# COL1A2 – Collagen alpha-2(I) chain, Macaca mulatta [H9Z2D1]

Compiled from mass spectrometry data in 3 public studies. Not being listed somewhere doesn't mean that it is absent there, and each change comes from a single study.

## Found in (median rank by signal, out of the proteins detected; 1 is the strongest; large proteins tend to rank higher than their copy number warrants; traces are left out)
carotid artery — #3 of 4500 (1 study)
facial skin — #3 of 3400 (1 study)
skin of back — #4 of 5300 (1 study)
fallopian tube — #6 of 6400 (1 study)
aortic arch — #6 of 4800 (1 study)
ileocecum — #8 of 5300 (1 study)
femoral artery — #7 of 3500 (1 study)
femoral vein — #7 of 3300 (1 study)
ovary — #9 of 4400 (1 study)
cecum — #11 of 6500 (1 study)
thyroid gland — #13 of 5000 (1 study)
uterus — #14 of 4800 (1 study)
lung — #17 of 6200 (1 study)
duodenum — #18 of 5900 (1 study)
thymus — #22 of 6800 (1 study)
stomach — #23 of 6600 (1 study)
adrenal gland — #30 of 7100 (1 study)
kidney — #100 of 5900 (1 study)
skeletal muscle — #63 of 2000 (1 study)
pancreas — #100 of 5300 (1 study)
liver — #140 of 4900 (1 study)
spleen — #180 of 6400 (1 study)
pituitary gland — #220 of 7200 (1 study)
heart — #170 of 3300 (1 study)
frontal pole — #640 of 6000 (1 study)
hypothalamus — #1200 of 6100 (1 study)
superior temporal gyrus — #1700 of 6000 (1 study)
supramarginal gyrus — #2000 of 6200 (1 study)

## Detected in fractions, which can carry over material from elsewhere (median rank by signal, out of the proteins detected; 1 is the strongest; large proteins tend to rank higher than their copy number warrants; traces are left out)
amniotic fluid, depleted of abundant proteins — #48 of 1300 (1 study)
prefrontal cortex, heat-stable fraction — #96 of 1200 (1 study)

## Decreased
albumin-depleted amniotic fluid from pregnant rhesus macaques; gestation day 110 vs day 85: 2.9x (n=7)
albumin-depleted amniotic fluid from pregnant rhesus macaques; gestation day 135 vs day 85: 4.1x (n=7)